# Sus scrofa Integrin subunit alpha 5 (ITGA5) [A0A5G2QK84]

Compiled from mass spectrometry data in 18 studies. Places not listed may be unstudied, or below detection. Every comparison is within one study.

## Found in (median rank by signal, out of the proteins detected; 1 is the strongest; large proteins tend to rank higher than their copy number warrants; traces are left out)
  anterior pituitary cells  rank 200 of 6400 (1 study)
  right ventricle  rank 870 of 5000 (1 study)
  left ventricle  rank 890 of 5000 (1 study)
  liver  rank 950 of 5600 (1 study)
  small intestine submucosa  rank 530 of 1300 (1 study)
  pancreas  rank 1200 of 6500 (2 studies, 1000 to 1400)
  lung  rank 1100 of 4600 (1 study)
  right atrium  rank 1200 of 5200 (1 study)
  left atrium  rank 1200 of 5200 (1 study)
  artery  rank 780 of 2100 (1 study)
  endometrium  rank 1200 of 5100 (1 study)
  lung  rank 1400 of 4200 (2 studies, 1300 to 1600)
  proximal colon  rank 1300 of 3500 (1 study)
  cecum  rank 1300 of 3500 (1 study)
  lung lower lobe  rank 1300 of 3200 (1 study)
  lung upper lobe  rank 1200 of 2900 (1 study)
  airway leukocytes  rank 1100 of 2400 (1 study)
  heart left ventricle  rank 1400 of 3500 (1 study)
  fermented sausage (Sus scrofa with Lactococcus lactis)  rank 1300 of 1900 (1 study)
  heart  rank 1500 of 2400 (1 study)
  duodenum  rank 1900 of 3500 (1 study)
  longissimus dorsi muscle  rank 3000 of 5100 (1 study)

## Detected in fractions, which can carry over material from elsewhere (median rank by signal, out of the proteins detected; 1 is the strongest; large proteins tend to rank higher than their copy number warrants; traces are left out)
  gastric parietal cells, tubulovesicles  rank 350 of 2400 (1 study)
  gastric parietal cells, stimulation-associated vesicles  rank 410 of 2400 (1 study)

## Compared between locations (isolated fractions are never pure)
  gastrointestinal mucus of adult pig; jejunum vs proximal colon: 1.5x lower (n=3)